# Eif2s1 (Eukaryotic translation initiation factor 2 subunit 1) in Rattus norvegicus

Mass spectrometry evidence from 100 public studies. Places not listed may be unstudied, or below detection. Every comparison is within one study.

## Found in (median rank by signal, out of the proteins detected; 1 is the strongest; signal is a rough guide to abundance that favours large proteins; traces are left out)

- heart primordium [#130 of 7200 (1 study)]
- primitive heart tube [#180 of 7100 (1 study)]
- oligodendrocyte precursor cells [#180 of 3400 (1 study)]
- cultured neuronal cells [#360 of 6300 (1 study)]
- cardiac fibroblasts [#250 of 2800 (1 study)]
- INS-1E cells [#440 of 6300 (2 studies, 330 to 550)]
- INS-1 832/13 cells [#320 of 3200 (1 study)]
- bone marrow mesenchymal stromal cells [#480 of 7300 (1 study)]
- prostate [#360 of 3900 (1 study)]
- C6 cells [#250 of 1300 (1 study)]
- NR8383 cells [#430 of 3700 (2 studies, 360 to 500)]
- astrocytes [#460 of 3700 (1 study)]
- cardiomyocyte-neuron co-culture [#380 of 2500 (1 study)]
- cortical neurons [#480 of 3300 (2 studies, 230 to 720)]
- cardiomyocytes [#490 of 3500 (4 studies, 320 to 860)]
- INS-1 cells [#620 of 5000 (1 study)]
- RCS cells [#520 of 3400 (1 study)]
- NR8383 macrophages [#330 of 1300 (1 study)]
- testis [#500 of 3000 (4 studies, 320 to 620)]
- PC12 cells [#570 of 3600 (3 studies, 170 to 650)]
- glomerulus [#750 of 6200 (1 study)]
- spinal cord [#760 of 5500 (4 studies, 500 to 1300)]
- kidney tubules [#830 of 5900 (1 study)]
- trigeminal ganglion [#750 of 4800 (1 study)]
- spermatids [#740 of 4200 (1 study)]
- skeletal muscle [#600 of 2600 (2 studies, 500 to 700)]
- lung [#850 of 5100 (3 studies, 570 to 910)]
- biotube graft [#480 of 1600 (1 study)]
- left ventricle [#910 of 5400 (1 study)]
- lateral septum [#780 of 3800 (1 study)]
- atrial cardiomyocytes [#840 of 4400 (1 study)]
- thymus [#790 of 3800 (1 study)]
- medial prefrontal cortex [#880 of 4500 (1 study)]
- spleen [#680 of 2600 (1 study)]
- spermatocytes [#910 of 4300 (1 study)]
- heart [#880 of 4000 (11 studies, middle half 790 to 1100)]
- right atrium [#1000 of 5700 (1 study)]
- left atrium [#1000 of 5600 (1 study)]
- right ventricle [#810 of 3200 (2 studies, 670 to 940)]
- Sertoli cells [#970 of 4400 (1 study)]
- heart ventricle [#710 of 2100 (1 study)]
- liver [#920 of 3300 (13 studies, middle half 820 to 1400)]
- submandibular gland [#1200 of 4700 (1 study)]
- nucleus accumbens [#1400 of 5900 (2 studies, 1300 to 1400)]
- colon [#760 of 1800 (1 study)]
- neurointermediate lobe of pituitary [#1600 of 7400 (2 studies, 1300 to 1800)]
- medial amygdala [#1200 of 4500 (1 study)]
- kidney [#1000 of 2900 (5 studies, 660 to 1200)]
- blood [#720 of 1400 (1 study)]
- cerebrospinal fluid [#620 of 990 (1 study)]
- hippocampus [#1300 of 4600 (8 studies, middle half 1200 to 1400)]
- frontal cortex [#1500 of 5800 (2 studies, 1300 to 1700)]
- muscle [#750 of 1400 (1 study)]
- ovary [#980 of 2400 (1 study)]
- heart left ventricle [#1200 of 3300 (4 studies, 1000 to 1600)]
- brain [#1200 of 3200 (7 studies, 900 to 2300)]
- primary hepatocytes [#1000 of 2200 (1 study)]
- cerebral cortex [#1500 of 3900 (1 study)]
- cochlea [#1100 of 2000 (1 study)]
- spinal dorsal horn [#1100 of 1700 (1 study)]
- neocortex [#1500 of 3300 (1 study)]
- visual cortex [#1200 of 1900 (1 study)]
- cerebellum molecular layer [#2300 of 5100 (1 study)]
- cerebellar white matter [#2600 of 4900 (1 study)]

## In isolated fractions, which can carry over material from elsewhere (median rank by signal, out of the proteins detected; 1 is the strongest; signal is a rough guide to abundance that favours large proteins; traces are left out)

- INS-1E cells, membranes [#320 of 9300 (1 study)]
- INS-1E cells, cytoplasm [#440 of 6800 (1 study)]
- PC12 cells, culture medium [#340 of 1900 (1 study)]
- cultured neuronal cells, culture medium [#530 of 2900 (1 study)]
- cultured neurons, membranes [#480 of 2300 (1 study)]
- L6 myoblasts, membranes [#920 of 6200 (1 study)]
- liver, microsomes [#1100 of 5400 (1 study)]
- INS-1E cells, nucleus [#1600 of 9300 (1 study)]
- frontal cortex, synaptosomes [#1600 of 6700 (1 study)]

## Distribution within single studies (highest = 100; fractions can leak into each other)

- testis 100, skeletal muscle 57, liver 56, spleen 54, down to heart 29
- fractions of INS-1E cells: cytoplasm 100, membranes 95, whole 49, nucleus 17

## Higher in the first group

- angiotumoroid (tumor cells plus microvascular fragments) vs microvascular fragment spheroid [angiotumoroids of primary rat breast tumor cells co-cultured with adipose-derived microvascular fragments in low-attachment culture vs spheroids of rat adipose-derived microvascular fragments grown in low-attachment culture]: 1.7× (n=4)

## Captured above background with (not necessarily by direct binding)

- AKAP2 immunoprecipitation vs control IgG [anti-AKAP2 immunoprecipitations from primary rat cardiac fibroblasts]: 3.7× (n=3)
- PDE3A1-mCherry pull-down vs mCherry alone [RFP-Trap pull-downs from neonatal rat ventricular myocytes]: quantified only in PDE3A1 bait (n=3)

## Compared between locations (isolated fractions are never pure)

- membrane fraction vs total lysate [Rattus norvegicus INS-1E cells]: 1.6× higher (n=3)
- nucleus vs total lysate [Rattus norvegicus INS-1E cells]: 2.9× lower (n=3)
- skeletal muscle vs heart [Rattus norvegicus]: 2.2× higher (n=8, technical repeats)
- testis vs liver, both fresh frozen [Rattus norvegicus]: 1.6× higher (n=4)
- testis vs kidney [Rattus norvegicus]: 1.6× higher (n=4)
- testis vs liver [Rattus norvegicus]: 1.5× higher (n=3)